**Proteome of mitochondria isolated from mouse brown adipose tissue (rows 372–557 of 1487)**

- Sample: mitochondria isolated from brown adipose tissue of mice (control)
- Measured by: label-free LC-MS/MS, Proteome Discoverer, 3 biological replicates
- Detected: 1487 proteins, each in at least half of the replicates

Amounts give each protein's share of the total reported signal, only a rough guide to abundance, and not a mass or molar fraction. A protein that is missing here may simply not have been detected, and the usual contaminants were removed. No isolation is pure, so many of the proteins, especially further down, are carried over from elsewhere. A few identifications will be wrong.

| rank | symbol | protein id | description | share (ppm) |
| --- | --- | --- | --- | --- |
| 372 | Rdh13 | Q8CEE7 | Retinol dehydrogenase 13 | 250 |
| 373 | Por | P37040 | NADPH--cytochrome P450 reductase | 240 |
| 374 | Ndufs8 | Q8K3J1 | NADH dehydrogenase [ubiquinone] iron-sulfur protein 8, mitochondrial | 240 |
| 375 | Prodh | Q9WU79 | Proline dehydrogenase 1, mitochondrial | 240 |
| 376 | Apoa1 | Q00623 | Apolipoprotein A-I | 240 |
| 377 | Prxl2a | Q9CYH2 | Peroxiredoxin-like 2A | 240 |
| 378 | Atp1a2 | Q6PIE5 | Sodium/potassium-transporting ATPase subunit alpha-2 | 240 |
| 379 | Scp2 | P32020 | Sterol carrier protein 2 | 240 |
| 380 | Myl3 | P09542 | Myosin light chain 3 | 240 |
| 381 | Cd36 | Q08857 | Platelet glycoprotein 4 | 240 |
| 382 | Oxsm | Q9D404 | 3-oxoacyl-[acyl-carrier-protein] synthase, mitochondrial | 240 |
| 383 | Hars2 | Q99KK9 | Histidine--tRNA ligase, mitochondrial | 230 |
| 384 | Clpb | Q60649 | Mitochondrial disaggregase | 230 |
| 385 | Mcat | Q8R3F5 | Malonyl-CoA-acyl carrier protein transacylase, mitochondrial | 230 |
| 386 | Abcb8 | Q9CXJ4 | Mitochondrial potassium channel ATP-binding subunit | 230 |
| 387 | Coa3 | Q9D2R6 | Cytochrome c oxidase assembly factor 3 homolog, mitochondrial | 230 |
| 388 | Msra | Q9D6Y7 | Mitochondrial peptide methionine sulfoxide reductase | 230 |
| 389 | Rab7a | P51150 | Ras-related protein Rab-7a | 230 |
| 390 | Lipt2 | A0A140LJ31 | Putative lipoyltransferase 2, mitochondrial | 230 |
| 391 | Myo1c | Q9WTI7 | Unconventional myosin-Ic | 230 |
| 392 | Ssbp1 | Q9CYR0 | Single-stranded DNA-binding protein, mitochondrial | 220 |
| 393 | Cav1 | P49817 | Caveolin-1 | 220 |
| 394 | Macrod1 | Q922B1 | ADP-ribose glycohydrolase MACROD1 | 220 |
| 395 | Taco1 | Q8K0Z7 | Translational activator of cytochrome c oxidase 1 | 220 |
| 396 | Mtch1 | Q791T5 | Mitochondrial carrier homolog 1 | 220 |
| 397 | Isca2 | Q9DCB8 | Iron-sulfur cluster assembly 2 homolog, mitochondrial | 220 |
| 398 | Actn2 | Q9JI91 | Alpha-actinin-2 | 220 |
| 399 | Epb41 | P48193 | Protein 4.1 | 220 |
| 400 | Pmpcb | Q9CXT8 | Mitochondrial-processing peptidase subunit beta | 220 |
| 401 | Gcdh | A0A0A0MQ68 | Glutaryl-CoA dehydrogenase, mitochondrial | 220 |
| 402 | Bcl2l13 | P59017 | Bcl-2-like protein 13 | 220 |
| 403 | Mrps31 | Q61733 | Small ribosomal subunit protein mS31 | 220 |
| 404 | Rab10 | P61027 | Ras-related protein Rab-10 | 210 |
| 405 | Uqcc1 | Q9CWU6 | Ubiquinol-cytochrome c reductase complex assembly factor 1 | 210 |
| 406 | Etfrf1 | Q91V16 | Electron transfer flavoprotein regulatory factor 1 | 210 |
| 407 | Timm50 | Q9D880 | Mitochondrial import inner membrane translocase subunit TIM50 | 210 |
| 408 | Atp5mpl | A0A1Y7VLP0 | ATP synthase membrane subunit 6.8PL | 210 |
| 409 | Sco1 | Q5SUC9 | Protein SCO1 homolog, mitochondrial | 210 |
| 410 | Agk | Q9ESW4 | Acylglycerol kinase, mitochondrial | 210 |
| 411 | Ahnak | E9Q616 | AHNAK nucleoprotein (desmoyokin) | 210 |
| 412 | Tsfm | Q9CZR8 | Elongation factor Ts, mitochondrial | 200 |
| 413 | Smpd3 | Q9JJY3 | Sphingomyelin phosphodiesterase 3 | 200 |
| 414 | Atad1 | Q9D5T0 | Outer mitochondrial transmembrane helix translocase | 200 |
| 415 | Tspo | P50637 | Translocator protein | 200 |
| 416 | Rab18 | P35293 | Ras-related protein Rab-18 | 200 |
| 417 | Coq7 | Q3TYT1 | 5-demethoxyubiquinone hydroxylase, mitochondrial | 200 |
| 418 | Ca3 | P16015 | Carbonic anhydrase 3 | 200 |
| 419 | Canx | P35564 | Calnexin | 200 |
| 420 | Q8VE95 | Q8VE95 | UPF0598 protein C8orf82 homolog | 200 |
| 421 | Timm9 | Q9WV98 | Mitochondrial import inner membrane translocase subunit Tim9 | 200 |
| 422 | Tbrg4 | Q91YM4 | FAST kinase domain-containing protein 4 | 200 |
| 423 | Mrpl11 | Q9CQF0 | Large ribosomal subunit protein uL11m | 200 |
| 424 | Micos13 | Q8R404 | MICOS complex subunit MIC13 | 200 |
| 425 | Ptcd3 | Q14C51 | Small ribosomal subunit protein mS39 | 200 |
| 426 | Pnpt1 | Q8K1R3 | Polyribonucleotide nucleotidyltransferase 1, mitochondrial | 190 |
| 427 | Mrps2 | Q924T2 | Small ribosomal subunit protein uS2m | 190 |
| 428 | Iba57 | Q8CAK1 | Iron-sulfur cluster assembly factor IBA57, mitochondrial | 190 |
| 429 | Dnpep | Q9Z2W0 | Aspartyl aminopeptidase | 190 |
| 430 | Slc25a10 | Q9QZD8 | Mitochondrial dicarboxylate carrier | 190 |
| 431 | Lmna | P48678 | Prelamin-A/C | 190 |
| 432 | Ppif | Q99KR7 | Peptidyl-prolyl cis-trans isomerase F, mitochondrial | 190 |
| 433 | Alas1 | Q8VC19 | 5-aminolevulinate synthase, non-specific, mitochondrial | 190 |
| 434 | Tpm2 | P58774 | Tropomyosin beta chain | 190 |
| 435 | Dnajc11 | Q5U458 | DnaJ homolog subfamily C member 11 | 190 |
| 436 | Uqcc5 | Q8C1Q6 | Ubiquinol-cytochrome c reductase complex assembly factor 5 | 180 |
| 437 | Mrpl1 | Q99N96 | Large ribosomal subunit protein uL1m | 180 |
| 438 | Stoml2 | Q99JB2 | Stomatin-like protein 2, mitochondrial | 180 |
| 439 | Mrpl13 | Q9D1P0 | Large ribosomal subunit protein uL13m | 180 |
| 440 | Vps13c | Q8BX70 | Intermembrane lipid transfer protein VPS13C | 180 |
| 441 | Dguok | Q9QX60 | Deoxyguanosine kinase, mitochondrial | 180 |
| 442 | Atp5f1e | P56382 | ATP synthase F(1) complex subunit epsilon, mitochondrial | 180 |
| 443 | Dbi | Q4VWZ5 | Acyl-CoA-binding protein | 180 |
| 444 | Mrpl45 | Q9D0Q7 | Large ribosomal subunit protein mL45 | 180 |
| 445 | Mrpl9 | Q99N94 | Large ribosomal subunit protein bL9m | 180 |
| 446 | Me1 | P06801 | NADP-dependent malic enzyme | 180 |
| 447 | H1-2 | P15864 | Histone H1.2 | 180 |
| 448 | Timm8b | P62077 | Mitochondrial import inner membrane translocase subunit Tim8 B | 180 |
| 449 | Cavin2 | Q63918 | Caveolae-associated protein 2 | 180 |
| 450 | Mrps35 | Q8BJZ4 | Small ribosomal subunit protein mS35 | 180 |
| 451 | Armc1 | Q9D7A8 | Armadillo repeat-containing protein 1 | 180 |
| 452 | Fdxr | Q61578 | NADPH:adrenodoxin oxidoreductase, mitochondrial | 170 |
| 453 | Lyrm4 | Q8K215 | LYR motif-containing protein 4 | 170 |
| 454 | Tomm22 | Q9CPQ3 | Mitochondrial import receptor subunit TOM22 homolog | 170 |
| 455 | Fech | P22315 | Ferrochelatase, mitochondrial | 170 |
| 456 | Amacr | O09174 | Alpha-methylacyl-CoA racemase | 170 |
| 457 | Cfl1 | P18760 | Cofilin-1 | 170 |
| 458 | Tpm1 | P58771 | Tropomyosin alpha-1 chain | 170 |
| 459 | mt-Nd3 | P03899 | NADH-ubiquinone oxidoreductase chain 3 | 170 |
| 460 | Gfm2 | Q8R2Q4 | Ribosome-releasing factor 2, mitochondrial | 170 |
| 461 | Rab11b | P46638 | Ras-related protein Rab-11B | 170 |
| 462 | Cpt1a | P97742 | Carnitine O-palmitoyltransferase 1, liver isoform | 160 |
| 463 | Tfam | P40630 | Transcription factor A, mitochondrial | 160 |
| 464 | Gstz1 | Q9WVL0 | Maleylacetoacetate isomerase | 160 |
| 465 | Lypla1 | P97823 | Acyl-protein thioesterase 1 | 160 |
| 466 | Rps27a | P62983 | Ubiquitin-ribosomal protein eS31 fusion protein | 160 |
| 467 | Aqp1 | Q02013 | Aquaporin-1 | 160 |
| 468 | Timm29 | Q8BGX2 | Mitochondrial import inner membrane translocase subunit Tim29 | 160 |
| 469 | Ndufaf2 | Q59J78 | NADH dehydrogenase [ubiquinone] 1 alpha subcomplex assembly factor 2 | 160 |
| 470 | Hsd17b12 | O70503 | Very-long-chain 3-oxoacyl-CoA reductase | 160 |
| 471 | Tars2 | Q3UQ84 | Threonine--tRNA ligase, mitochondrial | 160 |
| 472 | Mrpl50 | Q8VDT9 | Large ribosomal subunit protein mL50 | 160 |
| 473 | Ghitm | Q91VC9 | Growth hormone-inducible transmembrane protein | 160 |
| 474 | Atl3 | Q91YH5 | Atlastin-3 | 160 |
| 475 | Pnkd | A0A0R4J1J1 | Probable hydrolase PNKD | 160 |
| 476 | Serhl | Q9EPB5 | Serine hydrolase-like protein | 150 |
| 477 | Cyb5a | G5E850 | Cytochrome b5 | 150 |
| 478 | Atp5mk | Q78IK2 | ATP synthase F(0) complex subunit k, mitochondrial | 150 |
| 479 | Mrpl41 | Q9CQN7 | Large ribosomal subunit protein mL41 | 150 |
| 480 | Mrpl19 | Q9D338 | Large ribosomal subunit protein bL19m | 150 |
| 481 | Krt19 | P19001 | Keratin, type I cytoskeletal 19 | 150 |
| 482 | Mrpl22 | Q8BU88 | Large ribosomal subunit protein uL22m | 150 |
| 483 | Glod4 | Q9CPV4 | Glyoxalase domain-containing protein 4 | 150 |
| 484 | Timm8a1 | Q9WVA2 | Mitochondrial import inner membrane translocase subunit Tim8 A | 150 |
| 485 | Mcur1 | Q9CXD6 | Mitochondrial calcium uniporter regulator 1 | 150 |
| 486 | Pgam5 | Q8BX10 | Serine/threonine-protein phosphatase PGAM5, mitochondrial | 150 |
| 487 | Mfn2 | Q80U63 | Mitofusin-2 | 150 |
| 488 | Ldha | A0A1B0GSR9 | L-lactate dehydrogenase | 150 |
| 489 | Tomm20 | A0A1D5RLZ6 | Mitochondrial import receptor subunit TOM20 homolog | 150 |
| 490 | Rtn3 | Q9ES97 | Reticulon-3 | 140 |
| 491 | C1qbp | Q8R5L1 | Complement component 1 Q subcomponent-binding protein, mitochondrial | 140 |
| 492 | Plin4 | A0A571BEC9 | Perilipin-4 | 140 |
| 493 | Fam210a | Q8BGY7 | Protein FAM210A | 140 |
| 494 | Apmap | Q9D7N9 | Adipocyte plasma membrane-associated protein | 140 |
| 495 | Rpl23a | P62751 | Large ribosomal subunit protein uL23 | 140 |
| 496 | Myh9 | Q8VDD5 | Myosin-9 | 140 |
| 497 | Dglucy | Q8BH86 | D-glutamate cyclase, mitochondrial | 140 |
| 498 | Iah1 | Q9DB29 | Isoamyl acetate-hydrolyzing esterase 1 homolog | 140 |
| 499 | Aldh5a1 | Q8BWF0 | Succinate-semialdehyde dehydrogenase, mitochondrial | 140 |
| 500 | Myh2 | G3UW82 | Myosin-2 | 140 |
| 501 | Flna | Q8BTM8 | Filamin-A | 140 |
| 502 | Mcpt4 | Q3UN88 | Mast cell protease 4 | 140 |
| 503 | Pnpla8 | Q8K1N1 | Calcium-independent phospholipase A2-gamma | 140 |
| 504 | Mgst1 | E9QJW0 | Glutathione transferase | 140 |
| 505 | Gnas | Q6R0H7 | Guanine nucleotide-binding protein G(s) subunit alpha isoforms XLas | 140 |
| 506 | Ephx1 | E9PWK1 | Epoxide hydrolase | 140 |
| 507 | Mpz | P27573 | Myelin protein P0 | 140 |
| 508 | Anxa5 | P48036 | Annexin A5 | 140 |
| 509 | Pdp2 | Q504M2 | [Pyruvate dehydrogenase [acetyl-transferring]]-phosphatase 2, mitochondrial | 140 |
| 510 | Vapb | Q9QY76 | Vesicle-associated membrane protein-associated protein B | 130 |
| 511 | Timm13 | P62075 | Mitochondrial import inner membrane translocase subunit Tim13 | 130 |
| 512 | P4hb | P09103 | Protein disulfide-isomerase | 130 |
| 513 | Slc25a19 | Q9DAM5 | Mitochondrial thiamine pyrophosphate carrier | 130 |
| 514 | Npc2 | Q9Z0J0 | NPC intracellular cholesterol transporter 2 | 130 |
| 515 | Fundc2 | Q9D6K8 | FUN14 domain-containing protein 2 | 130 |
| 516 | Mthfd1l | Q3V3R1 | Monofunctional C1-tetrahydrofolate synthase, mitochondrial | 130 |
| 517 | Atpaf2 | Q91YY4 | ATP synthase mitochondrial F1 complex assembly factor 2 | 130 |
| 518 | Acsm3 | Q3UNX5 | Acyl-coenzyme A synthetase ACSM3, mitochondrial | 130 |
| 519 | Acox1 | A2A848 | Peroxisomal acyl-coenzyme A oxidase 1 | 130 |
| 520 | Oxnad1 | Q8VE38 | Oxidoreductase NAD-binding domain-containing protein 1 | 130 |
| 521 | Flnc | Q8VHX6 | Filamin-C | 130 |
| 522 | Mtx2 | O88441 | Metaxin-2 | 130 |
| 523 | Supv3l1 | Q80YD1 | ATP-dependent RNA helicase SUPV3L1, mitochondrial | 130 |
| 524 | Ccdc90b | Q8C3X2 | Coiled-coil domain-containing protein 90B, mitochondrial | 130 |
| 525 | Acad12 | D3Z7X0 | Acyl-Coenzyme A dehydrogenase family, member 12 | 130 |
| 526 | Klhdc7a | A2APT9 | Kelch domain-containing protein 7A | 130 |
| 527 | Nlrx1 | Q3TL44 | NLR family member X1 | 120 |
| 528 | Sqor | Q9R112 | Sulfide:quinone oxidoreductase, mitochondrial | 120 |
| 529 | Epb41l2 | O70318 | Band 4.1-like protein 2 | 120 |
| 530 | Yars1 | Q91WQ3 | Tyrosine--tRNA ligase, cytoplasmic | 120 |
| 531 | Mrpl39 | Q9JKF7 | Large ribosomal subunit protein mL39 | 120 |
| 532 | Antkmt | Q501J2 | Adenine nucleotide translocase lysine N-methyltransferase | 120 |
| 533 | Slc16a1 | P53986 | Monocarboxylate transporter 1 | 120 |
| 534 | Mrps28 | Q9CY16 | Small ribosomal subunit protein bS1m | 120 |
| 535 | Gatb | Q99JT1 | Glutamyl-tRNA(Gln) amidotransferase subunit B, mitochondrial | 120 |
| 536 | Vars2 | Q3U2A8 | Valine--tRNA ligase, mitochondrial | 120 |
| 537 | Lipt1 | Q8VCM4 | Lipoyl amidotransferase LIPT1, mitochondrial | 120 |
| 538 | Agpat2 | Q8K3K7 | 1-acyl-sn-glycerol-3-phosphate acyltransferase beta | 120 |
| 539 | Sardh | Q99LB7 | Sarcosine dehydrogenase, mitochondrial | 120 |
| 540 | Mrpl46 | Q9EQI8 | Large ribosomal subunit protein mL46 | 120 |
| 541 | Snx9 | Q91VH2 | Sorting nexin-9 | 120 |
| 542 | Hdhd3 | Q9CYW4 | Haloacid dehalogenase-like hydrolase domain-containing protein 3 | 120 |
| 543 | Pcbd2 | A0A0R4J1R7 | 4a-hydroxytetrahydrobiopterin dehydratase | 120 |
| 544 | Rhoa | Q9QUI0 | Transforming protein RhoA | 120 |
| 545 | Rhot2 | Q8JZN7 | Mitochondrial Rho GTPase 2 | 120 |
| 546 | Naxe | Q8K4Z3 | NAD(P)H-hydrate epimerase | 120 |
| 547 | Srl | Q7TQ48 | Sarcalumenin | 120 |
| 548 | Mrpl14 | Q9D1I6 | Large ribosomal subunit protein uL14m | 120 |
| 549 | Yars2 | Q8BYL4 | Tyrosine--tRNA ligase, mitochondrial | 120 |
| 550 | Spg7 | Q3ULF4 | Mitochondrial inner membrane m-AAA protease component paraplegin | 120 |
| 551 | Afg3l1 | Q920A7 | Mitochondrial inner membrane m-AAA protease component AFG3L1 | 120 |
| 552 | Ero1a | Q8R180 | ERO1-like protein alpha | 110 |
| 553 | Calu | Q6XLQ8 | Calumenin | 110 |
| 554 | Oxa1l | Q8BGA9 | Mitochondrial inner membrane protein OXA1L | 110 |
| 555 | Cox17 | P56394 | Cytochrome c oxidase copper chaperone | 110 |
| 556 | Fam136a | Q9CR98 | Protein FAM136A | 110 |
| 557 | Rhot1 | Q8BG51 | Mitochondrial Rho GTPase 1 | 110 |